mnmM (tRNA (mnm(5)s(2)U34)-methyltransferase), Bacillus subtilis [O34614]

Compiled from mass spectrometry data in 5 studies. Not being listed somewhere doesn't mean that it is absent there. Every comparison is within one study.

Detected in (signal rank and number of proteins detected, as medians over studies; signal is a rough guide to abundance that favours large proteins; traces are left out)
cultured cells  rank 1100 of 1800 (4 studies, 930 to 1300)
pellicle biofilm  rank 1500 of 2500 (1 study)

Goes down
3% ethanol (60 min) vs untreated, in Bacillus subtilis PY79 wild-type cells: 1.6-fold (n=3)
3% ethanol (60 min) vs untreated, in stressosome deletion strain, in Bacillus subtilis PY79 cells with clean deletion of rsbRA-rsbS and all other stressosome components: 1.8-fold (n=3)
3% ethanol (60 min) vs untreated, in rsbRA/rsbS stop-codon strain, in Bacillus subtilis PY79 cells with stop codons in rsbRA and rsbS and deletion of other stressosome components: 1.7-fold (n=3)
20 h vs 8 h of biofilm growth, in pellicle biofilm of Bacillus subtilis NCIB 3610: 1.6-fold (n=3)